# Metabolites identified in feces of C57BL/6 mice, control and exposed to arsenic or cadmium

Feces were collected from C57BL/6 mice given either plain drinking water or water containing arsenic or cadmium at environmentally relevant levels for two weeks. The extracts were analysed by nano-flow reversed-phase LC-MS/MS, and compounds were named by matching fragment spectra to reference libraries. Feces mix host secretions such as bile acids with products of the gut microbiota and residues of the diet.

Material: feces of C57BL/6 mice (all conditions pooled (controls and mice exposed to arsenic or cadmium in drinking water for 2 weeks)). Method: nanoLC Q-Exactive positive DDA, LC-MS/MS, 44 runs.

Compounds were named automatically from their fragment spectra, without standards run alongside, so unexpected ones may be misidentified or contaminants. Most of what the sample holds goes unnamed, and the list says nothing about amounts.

name,runs seen in
N-Acetylmuramic acid,23/44
O-Desmethylangolensin,19/44
Trp-Trp,7/44
Glycocholic acid,4/44
Spermine,3/44

Several of the identifications point to the gut microbiota: N-acetylmuramic acid is a building block of bacterial peptidoglycan, and O-desmethylangolensin is formed by gut bacteria from the soy isoflavone daidzein, which is common in rodent chow. Glycocholic acid, a glycine conjugate of cholic acid, is a bile acid secreted by the host.